== Putative universal stress protein (PA14_56590) in Pseudomonas aeruginosa ==

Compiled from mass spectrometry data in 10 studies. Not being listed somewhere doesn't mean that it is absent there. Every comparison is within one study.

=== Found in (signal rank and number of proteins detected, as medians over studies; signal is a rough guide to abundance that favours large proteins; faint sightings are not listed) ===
  cultured cells | no. 160 of 2500 (8 studies, middle half 74 to 430)

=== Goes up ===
  Pseudomonas aeruginosa PA14 cultures; SsoPox W263I lactonase vs inactive SsoPox 5A8: 1.6-fold (n=4)
  Pseudomonas aeruginosa PA14 cultures; GcL lactonase vs inactive SsoPox 5A8: 1.6-fold (n=4)
  Pseudomonas aeruginosa PA14 cultures; SsoPox W263I plus GcL lactonases vs inactive SsoPox 5A8: 1.8-fold (n=4)

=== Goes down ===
  Pseudomonas aeruginosa UCBPP-PA14 cells in MOPS minimal medium; nutrient-replete growth vs 48 h nitrogen starvation: 16-fold (n=4)
  Pseudomonas aeruginosa PA14 liquid cultures; 3 h vs 1 h of growth: 4.2-fold (n=4)